== Mus musculus Bdh2 – Dehydrogenase/reductase SDR family member 6 ==

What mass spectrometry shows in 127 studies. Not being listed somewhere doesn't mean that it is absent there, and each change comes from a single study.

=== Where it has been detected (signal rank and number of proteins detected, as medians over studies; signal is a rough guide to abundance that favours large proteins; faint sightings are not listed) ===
- kidney tubules — #300 of 6100 (2 studies, 280 to 320)
- kidney — #380 of 4600 (27 studies, middle half 250 to 500)
- kidney cortex — #430 of 1700 (2 studies, 380 to 480)
- urine — #470 of 2000 (1 study)
- glomerulus — #760 of 4200 (5 studies, 590 to 1900)
- kidney (Mus musculus with Mouse kidney parvovirus) — #690 of 2100 (1 study)
- pancreas — #1400 of 7000 (3 studies, 590 to 4800)
- GT1-7 cells — #1100 of 3700 (1 study)
- cochlea — #690 of 1300 (1 study)
- nucleus pulposus — #1500 of 4300 (1 study)
- cerebrospinal fluid — #1100 of 1800 (1 study)
- kidney abscess (Mus musculus with Staphylococcus aureus) — #1400 of 2100 (1 study)
- reprogrammed hepatocytes — #2000 of 3800 (1 study)
- glomeruli — #3100 of 9700 (1 study)
- forebrain — #2800 of 7600 (1 study)
- tendon — #2000 of 3600 (1 study)
- peripheral nerve — #1800 of 2900 (1 study)
- astrocytes — #2900 of 6800 (2 studies, 2300 to 3600)
- gonadal adipose tissue — #2800 of 6400 (1 study)
- liver — #2600 of 5400 (46 studies, middle half 2200 to 3200)
- cortical cultures — #2300 of 4200 (1 study)
- kidney glomerulus — #3400 of 8800 (1 study)
- subcutaneous white adipose tissue — #2900 of 6100 (3 studies, 2400 to 4900)
- cortical cultures (Mus musculus with Human alphaherpesvirus 1) — #2400 of 4100 (1 study)
- podocytes — #3000 of 5500 (2 studies, 2400 to 3600)
- BV-2 cells — #3600 of 8100 (1 study)
- midbrain — #2900 of 5100 (1 study)
- embryonic fibroblasts — #3900 of 8800 (1 study)
- spinal cord stem cell cultures — #3800 of 7700 (1 study)
- sciatic nerve — #3800 of 7000 (3 studies, 3500 to 4200)
- hepatocytes — #3800 of 7100 (2 studies, 3600 to 4000)
- brain endothelial cells — #3900 of 7200 (1 study)
- retina — #3800 of 6900 (2 studies, 3300 to 4300)
- thoracic aorta — #4100 of 7900 (1 study)
- epididymal white adipose tissue — #3100 of 4400 (1 study)
- large intestine — #4100 of 7300 (1 study)
- lung fibroblasts — #4100 of 7100 (1 study)
- neural retina — #3800 of 6200 (2 studies, 3600 to 4100)
- hypothalamus — #4100 of 7100 (3 studies, 3200 to 4700)
- dorsal root ganglion — #4800 of 8800 (2 studies, 4600 to 5100)
- stomach — #4400 of 7100 (1 study)
- visceral adipose tissue — #5000 of 8700 (1 study)
- testis — #5000 of 8600 (1 study)
- thalamus — #5100 of 8800 (1 study)
- pluripotent stem cells — #4600 of 7000 (1 study)
- subcutaneous adipose tissue — #5300 of 8700 (1 study)
- brain — #5400 of 8300 (3 studies, 4900 to 5600)

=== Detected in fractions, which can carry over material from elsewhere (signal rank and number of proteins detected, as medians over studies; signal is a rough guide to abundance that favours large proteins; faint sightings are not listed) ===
- kidney, nuclear extract — #970 of 7200 (1 study)
- heart, decellularized extracellular matrix — #650 of 2600 (1 study)
- bone marrow neutrophils, neutrophil extracellular traps (Mus musculus with SFTS virus) — #950 of 4200 (1 study)

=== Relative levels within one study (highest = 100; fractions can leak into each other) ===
- kidney 100, liver 10, brain 8
- kidney 100
- BV-2 cells 100, microglia 3
- kidney 100, liver 13, brain 8
- kidney 100, liver 11, subcutaneous white adipose tissue 9, gonadal adipose tissue 8, down to brain 3
- sciatic nerve 100, dorsal root ganglion 53, dorsal spinal cord 48, paw skin 43

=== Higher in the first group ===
- mTOR inhibitor (48 h) vs untreated — mouse E14 embryonic stem cells — 3.8x (n=3)
- 4 weeks vs 1 week of age — kidney of C57BL/6J mice — 4.1x (n=10)
- NPLC0393 vs no NPLC0393, both with CCl4 — liver of male C57BL/6 mice — 1.3x (n=3)
- 4 weeks vs 1 week of age — liver of C57BL/6J mice — quantified only in 4 weeks (n=10)
- hepatocyte Tsc1 knockout vs wild type — livers of adult female mice after 24 h fasting — 1.7x (n=4)
- p62 T352A knock-in vs p62 wild type, both with hepatocyte Atg7 knockout — cytoplasmic fraction of livers from 3-month-old C57BL/6 mice — 4x
- 450 mOsm/l medium vs 350 mOsm/l control, both at 37 °C — quiescent primary lung fibroblasts from mice, grown to confluence in culture — 1.7x (n=2)
- 14-week-old vs 4-week-old females — sciatic nerve of C57BL/6J mice — 1.7x (n=3)
- NHWD870 (4 mg/kg, 3 weeks) vs untreated — testis of six-week-old male C57 mice — 1.3x (n=3)

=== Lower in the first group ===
- neonatal vs normal-hearing adult — cochleae of male BALB/c mice vs cochleae of adult male BALB/c mice — quantified only in Normal adult (n=3)
- 48 h vs 0 h — mouse embryonic stem cell-derived gastruloids — quantified only in 0 h (n=3)
- 72 h vs 0 h — mouse embryonic stem cell-derived gastruloids — quantified only in 0 h (n=3)
- 96 h vs 0 h — mouse embryonic stem cell-derived gastruloids — quantified only in 0 h (n=3)
- 120 h vs 0 h — mouse embryonic stem cell-derived gastruloids — quantified only in 0 h (n=3)
- unilateral ureteral obstruction vs sham operation — kidney of adult mice — 7.2x (n=5)
- ischemia-reperfusion injury vs sham, both on control diet — kidney of male mice — 1.5x (n=3)
- CCl4 vs olive oil control — liver of male C57BL/6 mice — 1.6x (n=3)
- hepatocyte Tsc1 knockout with RagA GTP vs wild type — livers of adult female mice after 24 h fasting — 1.8x (n=4)
- advanced NASH (fibrotic) vs normal — liver of mice — 3.9x (n=8)
- cold (5 °C) vs thermoneutral (30 °C), 3 weeks — liver of male C57BL/6J mice — 2.3x (n=8)
- hepatocyte-specific Atg7 knockout vs control — cytoplasmic fraction of livers from 3-month-old C57BL/6 mice — 4.3x
- hepatocyte Atg7 knockout with p62 S351A vs control — cytoplasmic fraction of livers from 3-month-old C57BL/6 mice — 2.7x
- C26 tumour-bearing cachexia vs PBS control, both vehicle-treated — liver of adult male CD2F1 mice — 1.6x (n=4)
- fast food-mimicking diet vs low-fat diet, both at 22 °C for 24 weeks — liver of adult male mice — 2x (n=6)
- high-fat diet vs normal chow diet — liver of mice — 1.8x (n=8)
- Ndufs4 knockout vs non-targeting control — allograft tumors of mouse melanoma cells grown in C57BL/6 mice — 2.1x (n=4)

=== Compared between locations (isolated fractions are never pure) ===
- abscess interface vs cortex, 10 days post infection — Mus musculus — quantified only in Cortex 10 dpi (n=2)
- kidney vs brain — Mus musculus — 13x higher (n=2)
- kidney vs brain — Mus musculus — 12x higher (n=2)
- kidney vs liver, ZT4 — Mus musculus nuclear extract — 14x higher (n=3)
- kidney vs liver, ZT10 — Mus musculus nuclear extract — 20x higher (n=3)
- abscess vs cortex, 4 days post infection — Mus musculus — 3.2x lower (n=3)
- abscess vs cortex, 10 days post infection — Mus musculus — quantified only in Cortex 10 dpi (n=2)
- liver vs brain — Mus musculus — 1.6x higher (n=2)
- lung vs kidney — Mus musculus — quantified only in kidney (n=3)
- podocytes vs endothelial cells — Mus musculus — 4.3x higher (n=5)